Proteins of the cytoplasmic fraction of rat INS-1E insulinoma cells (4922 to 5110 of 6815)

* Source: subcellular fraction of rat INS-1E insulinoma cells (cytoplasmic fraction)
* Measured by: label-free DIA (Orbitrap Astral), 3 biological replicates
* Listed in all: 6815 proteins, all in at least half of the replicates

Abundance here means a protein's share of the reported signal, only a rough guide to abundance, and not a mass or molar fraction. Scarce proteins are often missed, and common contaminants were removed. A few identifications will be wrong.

Hpcal4 (Hippocalcin-like protein 4) [P35332]: 2.6 ppm; Tnip1 (TNFAIP3 interacting protein 1) [D3ZHV1]: 2.6 ppm; Setx (Probable helicase senataxin) [D4AEB3]: 2.6 ppm; Ablim1 (Actin-binding LIM protein 1) [F1LWK7]: 2.6 ppm; Rab30 (RAB30, member RAS onco family) [Q5BK72]: 2.6 ppm; AABR07039336.2 (Nucleosome assembly protein 1-like 2) [A0ABK0LV71]: 2.6 ppm; Syt13 (Synaptotagmin 13) [A0A0G2JSJ4]: 2.6 ppm; Elf3 (ETS-related transcription factor Elf-3) [Q4V7E1]: 2.6 ppm; Bptf (Bromodomain PHD finger transcription factor) [A0A8I5ZVH2]: 2.6 ppm; Rsl24d1 (Probable ribosome biogenesis protein RLP24) [Q6P6G7]: 2.6 ppm; Kat2a (Histone acetyltransferase) [D4ACX5]: 2.6 ppm, found in 2 of 3; Ube2q2 (Ubiquitin conjugating enzyme E2 Q2) [D4A1G2]: 2.6 ppm; Nipsnap3a (Nipsnap homolog 3A (C. elegans)) [A0A8I5ZTD2]: 2.6 ppm; Pdhx (Dihydrolipoamide acetyltransferase component of pyruvate dehydrogenase complex) [A0A0G2JZH8]: 2.6 ppm, found in 2 of 3; Ppm1l (Protein phosphatase, Mg2+/Mn2+ dependent, 1L) [A0ABK0M317]: 2.6 ppm.
Drosha (Ribonuclease 3) [E9PTR3]: 2.6 ppm; Rasal1 (RAS protein activator like 1) [D3ZHY9]: 2.6 ppm; Mcrs1 (Microspherule protein 1) [G3V9E0]: 2.6 ppm; Gba2 (Non-lysosomal glucosylceramidase) [D4A6U0]: 2.6 ppm; Scp2 (Sterol carrier protein 2) [A0A0G2KAC1]: 2.6 ppm; Wrn (DNA 3'-5' helicase) [A0A8I6AI75]: 2.6 ppm; Taf5 (Transcription initiation factor TFIID subunit 5) [D3ZH66]: 2.6 ppm; Abraxas1 (BRCA1-A complex subunit Abraxas 1) [G3V696]: 2.6 ppm; Tcf20 (Transcription factor 20) [A0A8I5YBI4]: 2.6 ppm; Rimkla (N-acetylaspartylglutamate synthase) [D4A7C3]: 2.5 ppm; Tbl2 (Transducin beta-like protein 2) [M0RCS2]: 2.5 ppm; Tmem104 (Transmembrane protein 104) [D3ZU40]: 2.5 ppm; Mvb12b (Multivesicular body subunit 12B) [A0A8I6ABB8]: 2.5 ppm; Rbm26 (RNA binding motif protein 26) [D3ZRC3]: 2.5 ppm; Rev3l (DNA polymerase zeta catalytic subunit) [F1M8G6]: 2.5 ppm.
Ndel1 (Nuclear distribution protein nudE-like 1) [Q78PB6]: 2.5 ppm; Fbxw5 (F-box/WD repeat-containing protein 5) [Q4KLI9]: 2.5 ppm; Zbed6 (Zinc finger, BED-type containing 6) [A0A8I6ACD0]: 2.5 ppm; Pmf1 (Polyamine-modulated factor 1) [D3ZEH8]: 2.5 ppm; Tmem9b (TMEM9 domain family, member B) [D3ZW49]: 2.5 ppm; Ints13 (Integrator complex subunit 13) [D4A6N9]: 2.5 ppm; Cdr2l (Cerebellar degeneration-related protein 2-like) [A0A8I6A1G1]: 2.5 ppm; Card10 (Caspase recruitment domain family, member 10) [D4A425]: 2.5 ppm; Fam204a (Family with sequence similarity 204, member A) [D4A037]: 2.5 ppm; Dnttip1 (Deoxynucleotidyltransferase terminal-interacting protein 1) [A0ABK0M0B5]: 2.5 ppm; Acaa1a (3-ketoacyl-CoA thiolase A, peroxisomal) [P21775]: 2.5 ppm; Scarb2 (Lysosome membrane protein 2) [P27615]: 2.5 ppm; Slain1 (SLAIN motif family, member 1) [A0A8I5ZRS3]: 2.5 ppm; Terf1 (Telomeric repeat-binding factor) [A6JFC1]: 2.5 ppm; Rccd1 (RCC1 domain containing 1) [A0ABK0LYV3]: 2.5 ppm.
Iqsec3 (IQ motif and SEC7 domain-containing protein 3) [Q76M68]: 2.5 ppm; A1bg (Alpha-1B-glycoprotein) [Q9EPH1]: 2.5 ppm; Cntrob (Centrobin, centriole duplication and spindle assembly protein) [B2BKY8]: 2.5 ppm; Pknox1 (PBX/knotted 1 homeobox 1) [F7F6P5]: 2.5 ppm; Dmtf1 (Cyclin-D-binding Myb-like transcription factor 1) [Q66HG1]: 2.5 ppm; Fam89b (Leucine repeat adapter protein 25) [Q566R4]: 2.5 ppm; Gpr108 (Protein GPR108) [Q6P6V6]: 2.5 ppm; Zfp346 (Zinc finger protein 346) [A0A0G2K7Z1]: 2.5 ppm; Usp1 (Ubiquitin carboxyl-terminal hydrolase 1) [Q569C3]: 2.5 ppm; Ap5z1 (Adaptor related protein complex 5 subunit zeta 1) [A0A0G2JYJ5]: 2.5 ppm; Gusb (Beta-glucuronidase) [P06760]: 2.5 ppm; Fnbp4 (Formin binding protein 4) [F1MAK1]: 2.5 ppm; Rex1bd (Required for excision 1-B domain containing) [A0A8I6AFU0]: 2.5 ppm; Shq1 (Protein SHQ1 homolog) [F7FHW6]: 2.5 ppm; Magi2 (Membrane associated guanylate kinase, WW and PDZ domain containing 2) [A0A8I6AQ06]: 2.5 ppm.
Tenm2 (Teneurin transmembrane protein 2) [A0ABK0LT05]: 2.5 ppm, found in 2 of 3; Gnb1l (G protein subunit beta 1 like) [D4A2F0]: 2.5 ppm; Yipf6 (Protein YIPF6) [Q4QQU5]: 2.5 ppm; Tmem87b (Transmembrane protein 87B) [D4A7B6]: 2.5 ppm; Ttc3 (RING-type E3 ubiquitin transferase) [A0A8I6A4G2]: 2.5 ppm; Brf2 (Transcription factor IIIB 50 kDa subunit) [Q4V8D6]: 2.5 ppm, found in 2 of 3; Os9 (Protein OS-9) [Q5RKH6]: 2.5 ppm; Fuca2 (Plasma alpha-L-fucosidase) [Q6AYS4]: 2.5 ppm; Odr4 (Protein odr-4 homolog) [A0A8I6AVP7]: 2.5 ppm; Pcsk1n (ProSAAS) [Q9QXU9]: 2.5 ppm; Ift172 (Intraflagellar transport 172) [A0A0G2JVF8]: 2.4 ppm; Glb1 (Beta-galactosidase) [A0A8I6G4Z3]: 2.4 ppm; Ino80c (INO80 complex subunit C) [Q5BJY3]: 2.4 ppm; Ncapg2 (Non-SMC condensin II complex, subunit G2) [A0ABK0LYU6]: 2.4 ppm; Fbxo25 (F-box only protein 25) [Q641X7]: 2.4 ppm.
Gtf3c6 (General transcription factor 3C subunit 6) [B0K037]: 2.4 ppm; Radil (Rap associating with DIL domain) [A0A8I5ZWZ1]: 2.4 ppm; Foxp1 (Forkhead box protein P1) [Q498D1]: 2.4 ppm; Cyb5a (Cytochrome b5) [P00173]: 2.4 ppm; Spint2 (Kunitz-type protease inhibitor 2) [F6QKA3]: 2.4 ppm; Cttnbp2 (Cortactin-binding protein 2) [Q2IBD4]: 2.4 ppm; Tox4 (TOX high mobility group box family member 4) [A6KEH2]: 2.4 ppm; Cit (Citron rho-interacting kinase) [E9PSL7]: 2.4 ppm; ENSRNOG00000065597 (Zinc finger protein 668) [A0A8I6A933]: 2.4 ppm; Cbfa2t2 (CBFA2/RUNX1 partner transcriptional co-repressor 2) [A0ABK0M6K1]: 2.4 ppm; Trdmt1 (tRNA (cytosine(38)-C(5))-methyltransferase) [Q4G073]: 2.4 ppm; Pde2a (Phosphodiesterase) [A0A8I6A5L2]: 2.4 ppm; Secisbp2l (SECIS binding protein 2-like) [A0A8I6GIQ2]: 2.4 ppm; Kctd13 (PDIP1) [A6I9J0]: 2.4 ppm; Clock (Circadian locomoter output cycles protein kaput) [A0A0G2K8N0]: 2.4 ppm.
Cacnb2 (Voltage-dependent L-type calcium channel subunit beta-2) [A0A8I6A7Q8]: 2.4 ppm; Cdkn2aip (CDKN2A-interacting protein) [Q5U2X0]: 2.4 ppm; Nenf (Neudesin) [Q6IUR5]: 2.4 ppm; Dync2i2 (Cytoplasmic dynein 2 intermediate chain 2) [A0A0G2QC64]: 2.4 ppm; Fam222b (Family with sequence similarity 222, member B) [A0ABK0L6G3]: 2.4 ppm; Fbxw8 (F-box/WD repeat-containing protein 8) [A0A8L2R0H0]: 2.4 ppm; Zbtb7a (Zinc finger and BTB domain-containing protein 7A) [G3V8P6]: 2.4 ppm; Sh2d5 (SH2 domain containing 5) [A0A096MJD8]: 2.4 ppm; Suox (Sulfite oxidase, mitochondrial) [G3V6R5]: 2.4 ppm; Dgcr8 (Microprocessor complex subunit DGCR8) [D4A2G4]: 2.4 ppm; Rrn3 (RRN3 homolog, RNA polymerase I transcription factor) [A0A0G2K8U0]: 2.4 ppm; Nek6 (Serine/threonine-protein kinase Nek6) [P59895]: 2.4 ppm; Cpne7 (Copine-7) [H1UBN0]: 2.4 ppm; Nop14 (NOP14 nucleolar protein) [A0A0G2K0Z9]: 2.4 ppm; Chd7 (Chromodomain-helicase-DNA-binding protein 7) [D3ZAP7]: 2.4 ppm.
Dsg2 (Desmoglein 2) [F1LYX9]: 2.4 ppm; Srfbp1 (Serum response factor-binding protein 1) [Q66H19]: 2.4 ppm, found in 2 of 3; Marcksl1 (MARCKS-related protein) [Q9EPH2]: 2.4 ppm; Ddx49 (Probable ATP-dependent RNA helicase DDX49) [E9PTF0]: 2.4 ppm; Nfkbie (NF-kappa-B inhibitor epsilon) [Q6P780]: 2.4 ppm; Maml1 (Mastermind-like transcriptional coactivator 1) [D4A930]: 2.4 ppm, found in 2 of 3; Prkcz (Protein kinase C zeta type) [P09217]: 2.4 ppm; Sema4b (Semaphorin 4B) [A0ABK0LQB9]: 2.4 ppm; Zfp62 (Zinc finger protein 62) [A0A8I6GD67]: 2.4 ppm; Cracdl (CRACD like) [A0A8I6ARE4]: 2.4 ppm; Dag1 (Dystroglycan 1) [F1M8K0]: 2.4 ppm; Kif23 (Kinesin family member 23) [A0A8I6GJ20]: 2.4 ppm; Phf23 (PHD finger protein 23) [A0A8I5ZRG2]: 2.4 ppm; Thoc1 (THO complex subunit 1) [A0ABK0LKI9]: 2.4 ppm; Acp2 (Lysosomal acid phosphatase) [P20611]: 2.4 ppm.
Atp6v0a2 (V-type proton ATPase subunit a) [Q2I6B1]: 2.4 ppm; Ell (Elongation factor for RNA polymerase II) [D4A753]: 2.4 ppm; Rpl7l1 (Ribosomal protein L7-like 1) [D4A1K2]: 2.4 ppm; Smad1 (Mothers against decapentaplegic homolog) [A0ABK0L233]: 2.4 ppm; Spice1 (Spindle and centriole-associated protein 1) [Q5RKG1]: 2.4 ppm; Smpd1 (Sphingomyelin phosphodiesterase) [F7ETC0]: 2.3 ppm; Bnip1 (Vesicle transport protein SEC20) [Q8VHI8]: 2.3 ppm; Gnb5 (Guanine nucleotide-binding protein subunit beta-5) [P62882]: 2.3 ppm; Ift88 (Intraflagellar transport 88) [A0A096MK92]: 2.3 ppm; Ing4 (Inhibitor of growth protein) [A0A8J8YN55]: 2.3 ppm; Acadl (Long-chain specific acyl-CoA dehydrogenase, mitochondrial) [P15650]: 2.3 ppm; Bbx (BBX high mobility group box domain containing) [A0A8I6ADK4]: 2.3 ppm; Sbf2 (SET binding factor 2) [A0A8I6AIY9]: 2.3 ppm; Bod1l1 (Biorientation of chromosomes in cell division 1-like 1) [M0RC54]: 2.3 ppm; Cdk12 (Cyclin-dependent kinase 12) [Q3MJK5]: 2.3 ppm.
Smarcc1 (SWI/SNF related, matrix associated, actin dependent regulator of chromatin, subfamily c, member 1) [A0A0G2K9D6]: 2.3 ppm; Spats2l (SPATS2-like protein) [Q5U2T3]: 2.3 ppm; Cadm1 (Cell adhesion molecule 1) [Q6AYP5]: 2.3 ppm, found in 2 of 3; Ercc1 (ERCC excision repair 1, endonuclease non-catalytic subunit) [D3ZAQ9]: 2.3 ppm; RT1-Aw2 (Class I histocompatibility antigen, Non-RT1.A alpha-1 chain) [P15978]: 2.3 ppm; Col6a2 (Collagen alpha-2(VI) chain) [A0A8I6ALT7]: 2.3 ppm; Rwdd2b (RWD domain-containing protein) [A0ABK0M525]: 2.3 ppm; Snip1 (Smad nuclear interacting protein 1) [Q5M9G6]: 2.3 ppm, found in 2 of 3; Katnbl1 (Katanin regulatory subunit B1 like 1) [B1WBZ9]: 2.3 ppm; Uimc1 (BRCA1-A complex subunit RAP80) [Q5PQK4]: 2.3 ppm; Mtss2 (MTSS I-BAR domain containing 2) [D4A3S6]: 2.3 ppm; Zscan21 (Zinc finger and SCAN domain containing 21) [Q6AXN8]: 2.3 ppm; Q5M845 (UPF0462 protein C4orf33 homolog): 2.3 ppm; Polr3d (RNA polymerase III subunit D) [Q4FZS9]: 2.3 ppm; Arl10 (ADP-ribosylation factor like GTPase 10) [A0A8I6AS90]: 2.3 ppm, found in 2 of 3.
Med19 (Mediator of RNA polymerase II transcription subunit 19) [D3ZAP1]: 2.3 ppm, found in 2 of 3; Col6a6 (Collagen type VI alpha 6 chain) [D3ZL10]: 2.3 ppm; Selenom (Selenoprotein M) [A0A0G2JZZ4]: 2.3 ppm; Gas2 (Growth arrest-specific protein 2) [G3V857]: 2.3 ppm; Rab43 (Ras-related protein Rab-43) [Q53B90]: 2.3 ppm; Glt1d1 (Glycosyltransferase 1 domain-containing protein 1) [D3ZUX2]: 2.3 ppm; Kyat3 (Kynurenine--oxoglutarate transaminase 3) [A0A8I5ZUT0]: 2.3 ppm; Plscr3 (Phospholipid scramblase 3) [Q6QBQ4]: 2.3 ppm; Klhdc8b (Kelch domain-containing protein 8B) [Q5XIA9]: 2.3 ppm; Mb21d2 (Nucleotidyltransferase MB21D2) [D4ACS3]: 2.3 ppm; Tasor (Transcription activation suppressor) [A0A8I6GL28]: 2.3 ppm; N4bp1 (NEDD4-binding protein 1) [D3ZT79]: 2.3 ppm; Trmt10b (tRNA methyltransferase 10 homolog B) [Q5RJK3]: 2.3 ppm, found in 2 of 3; Ccdc149 (Coiled-coil domain containing 149) [A0A8I6ARX4]: 2.3 ppm; Arfrp1 (ADP-ribosylation factor-related protein 1) [Q63055]: 2.3 ppm.
Znf652 (Zinc finger protein 652) [A1L1J6]: 2.3 ppm; Elavl2 (ELAV-like protein) [A0ABK0LVM2]: 2.3 ppm; Vps9d1 (VPS9 domain containing 1) [A0A8J8XTW6]: 2.3 ppm; Plbd2 (Putative phospholipase B-like 2) [Q4QQW8]: 2.3 ppm; Phf8 (Histone lysine demethylase PHF8) [D4AD31]: 2.3 ppm; Dhx38 (RNA helicase) [D4A321]: 2.3 ppm; Crocc (Ciliary rootlet coiled-coil, rootletin) [A0A8I5ZM97]: 2.3 ppm; Olfm1 (Noelin) [Q62609]: 2.3 ppm; Smarca1 (SWI/SNF related, matrix associated, actin dependent regulator of chromatin, subfamily a, member 1) [A0A8I5YCJ3]: 2.2 ppm; Hycc2 (Hyccin PI4KA lipid kinase complex subunit 2) [A0ABK0LQQ4]: 2.2 ppm; Med1 (Mediator of RNA polymerase II transcription subunit 1) [A0A8I6AC46]: 2.2 ppm; Zkscan3 (Zinc finger protein 307) [F7DP88]: 2.2 ppm; Cnp (2',3'-cyclic-nucleotide 3'-phosphodiesterase) [P13233]: 2.2 ppm; Stx16 (Syntaxin 16) [D3Z9R7]: 2.2 ppm; Sh3pxd2b (SH3 and PX domains 2B) [M0RCP2]: 2.2 ppm.
Miga2 (Mitoguardin 2) [A0A0G2KAE6]: 2.2 ppm; Acbd3 (Golgi resident protein GCP60) [Q7TNY6]: 2.2 ppm; Slc6a17 (Sodium-dependent neutral amino acid transporter SLC6A17) [P31662]: 2.2 ppm; Cep76 (Centrosomal protein of 76 kDa) [A0A0G2K779]: 2.2 ppm; Rcan1 (Calcipressin-1) [Q6IN33]: 2.2 ppm; Zc3h3 (Zinc finger CCCH type containing 3) [A0A8I6GIY9]: 2.2 ppm; Kank1 (KN motif and ankyrin repeat domains 1) [A0A8I6AL84]: 2.2 ppm, found in 2 of 3; Znhit6 (Box C/D snoRNA protein 1) [B1WC05]: 2.2 ppm; Eogt (EGF domain-specific O-linked N-acetylglucosamine transferase) [Q5NDL0]: 2.2 ppm.